## Pomt2 Dolichyl-phosphate-mannose--protein mannosyltransferase in Rattus norvegicus

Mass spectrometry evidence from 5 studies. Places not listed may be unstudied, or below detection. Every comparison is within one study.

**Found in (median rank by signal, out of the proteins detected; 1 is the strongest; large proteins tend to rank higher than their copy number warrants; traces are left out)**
  kidney tubules [no. 4200 of 5900 (1 study)]
  bone marrow mesenchymal stromal cells [no. 4600 of 7300 (1 study)]
  heart [no. 4700 of 6700 (1 study)]
  INS-1E cells [no. 5800 of 10000 (1 study)]

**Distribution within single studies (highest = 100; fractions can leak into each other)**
  fractions of INS-1E cells: membranes 100, nucleus 73, whole 44

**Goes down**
  3 days of differentiation vs undifferentiated myoblasts [membrane-enriched fraction of rat L6 myoblast cell line differentiated into myotubes]: 1.9× (n=3)
  7-day myotubes vs undifferentiated myoblasts [membrane-enriched fraction of rat L6 myoblast cell line differentiated into myotubes]: 2.9× (n=3)

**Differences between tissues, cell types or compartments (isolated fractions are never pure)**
  membrane fraction vs total lysate [Rattus norvegicus INS-1E cells]: 1.8× higher (n=3)
  nucleus vs total lysate [Rattus norvegicus INS-1E cells]: 1.6× higher (n=3)